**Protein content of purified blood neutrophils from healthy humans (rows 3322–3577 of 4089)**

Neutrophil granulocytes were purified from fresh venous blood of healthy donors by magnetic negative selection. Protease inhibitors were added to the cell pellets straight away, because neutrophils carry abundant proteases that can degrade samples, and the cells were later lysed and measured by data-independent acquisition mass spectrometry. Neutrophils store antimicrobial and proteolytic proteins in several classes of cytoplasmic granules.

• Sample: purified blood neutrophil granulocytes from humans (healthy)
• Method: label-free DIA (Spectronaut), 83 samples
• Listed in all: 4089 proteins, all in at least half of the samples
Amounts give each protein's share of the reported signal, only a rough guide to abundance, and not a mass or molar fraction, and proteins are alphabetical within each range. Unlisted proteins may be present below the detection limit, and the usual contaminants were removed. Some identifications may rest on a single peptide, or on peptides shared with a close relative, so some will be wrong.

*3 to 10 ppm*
• AP2-associated protein kinase 1 (AAK1)
• Cytosolic acyl coenzyme A thioester hydrolase (ACOT7)
• Acyl-coenzyme A thioesterase 8 (ACOT8)
• Peroxisomal acyl-coenzyme A oxidase 3 (ACOX3)
• Acetyl-coenzyme A synthetase 2-like, mitochondrial (ACSS1)
• ATPase family gene 2 protein homolog B (AFG2B)
• Mitochondrial inner membrane m-AAA protease component AFG3L2 (AFG3L2)
• Annexin A2 (ANXA2)
• AP-1 complex subunit sigma-1A (AP1S1)
• Gamma-secretase subunit APH-1B (APH1B)
• Beta-2-glycoprotein 1 (APOH)
• Arf-GAP with Rho-GAP domain, ANK repeat and PH domain-containing protein 2 (ARAP2)
• Cotranscriptional regulator ARB2A (ARB2A)
• Rho guanine nucleotide exchange factor 11 (ARHGEF11)
• Rho guanine nucleotide exchange factor 16 (ARHGEF16)
• Armadillo repeat-containing protein 8 (ARMC8)
• Histone chaperone ASF1A (ASF1A)
• Set1/Ash2 histone methyltransferase complex subunit ASH2 (ASH2L)
• Tether containing UBX domain for GLUT4 (ASPSCR1)
• Autophagy-related protein 9A (ATG9A)
• Copper transport protein ATOX1 (ATOX1)
• ATPase inhibitor, mitochondrial (ATP5IF1)
• BRISC and BRCA1-A complex member 1 (BABAM1)
• B-cell lymphoma/leukemia 10 (BCL10)
• Baculoviral IAP repeat-containing protein 2 (BIRC2)
• Butyrophilin subfamily 2 member A1 (BTN2A1)
• C2 domain-containing protein 5 (C2CD5)
• UPF0415 protein C7orf25 (C7orf25)
• Coiled-coil and C2 domain-containing protein 1A (CC2D1A)
• Coiled-coil domain-containing protein 43 (CCDC43)
• Coiled-coil domain-containing protein 93 (CCDC93)
• Vacuolar fusion protein CCZ1 homolog B (CCZ1B/CCZ1)
• Translation initiation factor eIF2 assembly protein (CDC123)
• Cyclin-dependent kinase 11B (CDK11B)
• Cyclin-dependent kinase 14 (CDK14)
• Cell adhesion molecule CEACAM3 (CEACAM3)
• Cell surface hyaluronidase CEMIP2 (CEMIP2)
• Centrin-2 (CETN2)
• CASP8 and FADD-like apoptosis regulator (CFLAR)
• Chromatin accessibility complex protein 1 (CHRAC1)
• Ceroid-lipofuscinosis neuronal protein 6 (CLN6)
• CCR4-NOT transcription complex subunit 10 (CNOT10)
• Conserved oligomeric Golgi complex subunit 6 (COG6)
• COP9 signalosome complex subunit 6 (COPS6)
• Atypical kinase COQ8A, mitochondrial (COQ8A)
• Cleavage and polyadenylation specificity factor subunit 1 (CPSF1)
• Crooked neck-like protein 1 (CRNKL1)
• Cold shock domain-containing protein E1 (CSDE1)
• Cystatin-F (CST7)
• Cleavage stimulation factor subunit 1 (CSTF1)
• Cleavage stimulation factor subunit 2 (CSTF2)
• RNA polymerase II subunit A C-terminal domain phosphatase (CTDP1)
• RNA polymerase-associated protein CTR9 homolog (CTR9)
• Cullin-1 (CUL1)
• C-X-C motif chemokine 2 (CXCL2)
• Transmembrane reductase CYB561D2 (CYB561D2)
• Cytochrome P450 20A1 (CYP20A1)
• Aspartate--tRNA ligase, mitochondrial (DARS2)
• Sphingolipid delta(4)-desaturase DES1 (DEGS1)
• ATP-dependent RNA helicase DHX15 (DHX15)
• ATP-dependent DNA/RNA helicase DHX36 (DHX36)
• Exosome complex exonuclease RRP44 (DIS3)
• Dihydrolipoyllysine-residue acetyltransferase component of pyruvate dehydrogenase complex, mitochondrial (DLAT)
• DmX-like protein 2 (DMXL2)
• Dymeclin (DYM)
• Dual specificity tyrosine-phosphorylation-regulated kinase 1A (DYRK1A)
• Selenocysteine-specific elongation factor (EEFSEC)
• Eukaryotic translation initiation factor 1b (EIF1B)
• Translation initiation factor eIF2B subunit alpha (EIF2B1)
• Translation initiation factor eIF2B subunit gamma (EIF2B3)
• Eukaryotic translation initiation factor 4 gamma 3 (EIF4G3)
• EARP and GARP complex-interacting protein 1 (EIPR1)
• Endoplasmic reticulum membrane protein complex subunit 7 (EMC7)
• Emerin (EMD)
• Histone acetyltransferase p300 (EP300)
• Electron transfer flavoprotein-ubiquinone oxidoreductase, mitochondrial (ETFDH)
• Exocyst complex component 3 (EXOC3)
• Exosome complex component MTR3 (EXOSC6)
• Fatty-acid amide hydrolase 1 (FAAH)
• Protein FAM91A1 (FAM91A1)
• F-box/LRR-repeat protein 20 (FBXL20)
• F-box/SPRY domain-containing protein 1 (FBXO45)
• F-box only protein 7 (FBXO7)
• FHF complex subunit HOOK-interacting protein 1B (FHIP1B)
• Fascin (FSCN1)
• Ferritin heavy chain (FTH1)
• Gamma-aminobutyric acid receptor-associated protein-like 2 (GABARAPL2)
• Transcriptional repressor p66-alpha (GATAD2A)
• ADP-ribosylation factor-binding protein GGA1 (GGA1)
• ADP-ribosylation factor-binding protein GGA3 (GGA3)
• mRNA export factor GLE1 (GLE1)
• Golgi apparatus protein 1 (GLG1)
• Glycerophosphocholine phosphodiesterase GPCPD1 (GPCPD1)
• Eukaryotic peptide chain release factor GTP-binding subunit ERF3B (GSPT2)
• Glutathione S-transferase C-terminal domain-containing protein (GSTCD)
• Protein deacetylase HDAC6 (HDAC6)
• Protein HGH1 homolog (HGH1)
• HLA class I histocompatibility antigen, alpha chain E (HLA-E)
• High mobility group nucleosome-binding domain-containing protein 4 (HMGN4)
• Insulin-degrading enzyme (IDE)
• Immunoglobulin lambda variable 3-21 (IGLV3-21)
• Immunoglobulin superfamily member 6 (IGSF6)
• DNA-binding protein Ikaros (IKZF1)
• Integrator complex subunit 2 (INTS2)
• Importin-8 (IPO8)
• Immunity-related GTPase family Q protein (IRGQ)
• Inosine triphosphate pyrophosphatase (ITPA)
• Protein KASH5 (KASH5)
• BTB/POZ domain-containing protein KCTD21 (KCTD21)
• Alpha-ketoglutarate dehydrogenase component 4 (KGD4)
• Uncharacterized protein KIAA2013 (KIAA2013)
• Kinesin-like protein KIF2A (KIF2A)
• Lysocardiolipin acyltransferase 1 (LCLAT1)
• Mitochondrial proton/calcium exchanger protein (LETM1)
• Leukocyte immunoglobulin-like receptor subfamily A member 2 (LILRA2)
• Lipase maturation factor 2 (LMF2)
• Serine/threonine-protein kinase LMTK2 (LMTK2)
• Protein LSM14 homolog A (LSM14A)
• Mitogen-activated protein kinase kinase kinase 7 (MAP3K7)
• Mitogen-activated protein kinase kinase kinase kinase 1 (MAP4K1)
• MAP7 domain-containing protein 1 (MAP7D1)
• Methylmalonyl-CoA epimerase, mitochondrial (MCEE)
• Methyl-CpG-binding protein 2 (MECP2)
• Mediator of RNA polymerase II transcription subunit 15 (MED15)
• Mediator of RNA polymerase II transcription subunit 30 (MED30)
• Methionine aminopeptidase 1 (METAP1)
• Methionine aminopeptidase 2 (METAP2)
• Glutathione S-transferase 3, mitochondrial (MGST3)
• Melanoma inhibitory activity protein 2 (MIA2)
• Transport and Golgi organization protein 1 homolog (MIA3)
• Protein MIX23 (MIX23)
• Metallophosphoesterase 1 (MPPE1)
• DNA mismatch repair protein Msh6 (MSH6)
• Cytochrome b (MT-CYB)
• 5-formyltetrahydrofolate cyclo-ligase (MTHFS)
• Phosphatidylinositol-3,5-bisphosphate 3-phosphatase MTMR6 (MTMR6)
• NEDD4-binding protein 1 (N4BP1)
• NAD kinase 2, mitochondrial (NADK2)
• Condensin-2 complex subunit D3 (NCAPD3)
• Nuclear cap-binding protein subunit 2 (NCBP2)
• Nuclear cap-binding protein subunit 3 (NCBP3)
• NADH dehydrogenase [ubiquinone] 1 alpha subcomplex subunit 11 (NDUFA11)
• NADH dehydrogenase [ubiquinone] 1 alpha subcomplex subunit 6 (NDUFA6)
• NADH dehydrogenase [ubiquinone] 1 beta subcomplex subunit 7 (NDUFB7)
• Nebulin (NEB)
• Nischarin (NISCH)
• NPC intracellular cholesterol transporter 1 (NPC1)
• N-acetylneuraminate lyase (NPL)
• RNA cytosine C(5)-methyltransferase NSUN2 (NSUN2)
• Cytosolic 5'-nucleotidase 3A (NT5C3A)
• Nucleoporin NUP188 (NUP188)
• Nuclear pore complex protein Nup85 (NUP85)
• OCIA domain-containing protein 1 (OCIAD1)
• Oxoeicosanoid receptor 1 (OXER1)
• P2X purinoceptor 4 (P2RX4)
• P2Y purinoceptor 13 (P2RY13)
• Polyadenylate-binding protein 4 (PABPC4)
• Phosphoprotein associated with glycosphingolipid-enriched microdomains 1 (PAG1)
• Pantothenate kinase 2, mitochondrial (PANK2)
• Protein mono-ADP-ribosyltransferase PARP12 (PARP12)
• Protein mono-ADP-ribosyltransferase PARP14 (PARP14)
• Pterin-4-alpha-carbinolamine dehydratase 2 (PCBD2)
• PCI domain-containing protein 2 (PCID2)
• Pecanex-like protein 1 (PCNX1)
• Ethanolamine-phosphate cytidylyltransferase (PCYT2)
• Protein disulfide-isomerase A5 (PDIA5)
• Phosphorylase b kinase regulatory subunit beta (PHKB)
• Phospholipase A-2-activating protein (PLAA)
• Patatin-like phospholipase domain-containing protein 6 (PNPLA6)
• Polyribonucleotide nucleotidyltransferase 1, mitochondrial (PNPT1)
• Polymerase delta-interacting protein 3 (POLDIP3)
• DNA-directed RNA polymerases I, II, and III subunit RPABC1 (POLR2E)
• DNA-directed RNA polymerase II subunit RPB7 (POLR2G)
• Serine/threonine-protein phosphatase 4 regulatory subunit 3A (PPP4R3A)
• Exopolyphosphatase PRUNE1 (PRUNE1)
• Phosphatidylinositol 3,4,5-trisphosphate 3-phosphatase and dual-specificity protein phosphatase PTEN (PTEN)
• Uncharacterized protein FLJ45252 (Q6ZSR9)
• Ras-related protein Rab-9A (RAB9A)
• Rab5 GDP/GTP exchange factor (RABGEF1)
• Ran-binding protein 3 (RANBP3)
• Rap1 GTPase-GDP dissociation stimulator 1 (RAP1GDS1)
• Rap guanine nucleotide exchange factor 1 (RAPGEF1)
• Rap guanine nucleotide exchange factor 6 (RAPGEF6)
• Ras GTPase-activating protein 1 (RASA1)
• Ribonucleoprotein PTB-binding 1 (RAVER1)
• Transcription factor p65 (RELA)
• RAB11-binding protein RELCH (RELCH)
• RalBP1-associated Eps domain-containing protein 1 (REPS1)
• RalBP1-associated Eps domain-containing protein 2 (REPS2)
• Ral guanine nucleotide dissociation stimulator-like 2 (RGL2)
• Ribonuclease H2 subunit B (RNASEH2B)
• E3 ubiquitin-protein ligase RNF123 (RNF123)
• E3 ubiquitin-protein ligase RNF167 (RNF167)
• E3 ubiquitin-protein ligase BRE1A (RNF20)
• Ribosomal L1 domain-containing protein 1 (RSL1D1)
• Replication termination factor 2 (RTF2)
• RWD domain-containing protein 1 (RWDD1)
• Sterile alpha motif domain-containing protein 9-like (SAMD9L)
• Histone deacetylase complex subunit SAP18 (SAP18)
• Secernin-2 (SCRN2)
• Protein transport protein Sec24D (SEC24D)
• Thioredoxin reductase-like selenoprotein T (SELENOT)
• Antithrombin-III (SERPINC1)
• Serine/threonine-protein kinase Sgk3 (SGK3)
• Sphingosine-1-phosphate lyase 1 (SGPL1)
• Src-like-adapter (SLA)
• Electrogenic aspartate/glutamate antiporter SLC25A13, mitochondrial (SLC25A13)
• Mitochondrial nicotinamide adenine dinucleotide transporter SLC25A51 (SLC25A51)
• Amino acid transporter heavy chain SLC3A2 (SLC3A2)
• Sodium/hydrogen exchanger 1 (SLC9A1)
• Sorting nexin-17 (SNX17)
• Sorting nexin-4 (SNX4)
• Protein SON (SON)
• SPRY domain-containing protein 4 (SPRYD4)
• Spectrin beta chain, non-erythrocytic 5 (SPTBN5)
• Serine palmitoyltransferase 2 (SPTLC2)
• Double-stranded RNA-binding protein Staufen homolog 1 (STAU1)
• Syntaxin-18 (STX18)
• Synergin gamma (SYNRG)
• Transmembrane anterior posterior transformation protein 1 homolog (TAPT1)
• Deoxyribonuclease TATDN1 (TATDN1)
• TBC1 domain family member 23 (TBC1D23)
• Tubulin-specific chaperone D (TBCD)
• Mitochondrial import inner membrane translocase subunit TIM44 (TIMM44)
• Transmembrane channel-like protein 6 (TMC6)
• Transmembrane channel-like protein 8 (TMC8)
• Transmembrane protein 50A (TMEM50A)
• TNFAIP3-interacting protein 1 (TNIP1)
• Nucleoprotein TPR (TPR)
• TraB domain-containing protein (TRABD)
• TRAF3-interacting JNK-activating modulator (TRAF3IP3)
• TPR and ankyrin repeat-containing protein 1 (TRANK1)
• Trafficking protein particle complex subunit 11 (TRAPPC11)
• Trafficking protein particle complex subunit 13 (TRAPPC13)
• Trafficking protein particle complex subunit 2 (TRAPPC2/TRAPPC2B)
• Tetraspanin-2 (TSPAN2)
• Thioredoxin domain-containing protein 9 (TXNDC9)
• NEDD8-conjugating enzyme UBE2F (UBE2F)
• Ubiquilin-2 (UBQLN2)
• Nucleolar transcription factor 1 (UBTF)
• UBX domain-containing protein 4 (UBXN4)
• UBX domain-containing protein 7 (UBXN7)
• Uroporphyrinogen decarboxylase (UROD)
• Ubiquitin carboxyl-terminal hydrolase 47 (USP47)
• Vascular endothelial zinc finger 1 (VEZF1)
• Vacuolar protein sorting-associated protein 11 homolog (VPS11)
• Intermembrane lipid transfer protein VPS13C (VPS13C)
• Vacuolar protein sorting-associated protein 8 homolog (VPS8)
• WASH complex subunit 2A (WASHC2A)
• WASH complex subunit 2C (WASHC2C)
• WD repeat and FYVE domain-containing protein 3 (WDFY3)
• Pre-mRNA-splicing regulator WTAP (WTAP)
• Pre-mRNA-splicing factor SYF1 (XAB2)
• Zinc finger CCCH domain-containing protein 15 (ZC3H15)
• Zinc finger CCCH domain-containing protein 18 (ZC3H18)
• Zinc finger protein 512 (ZNF512)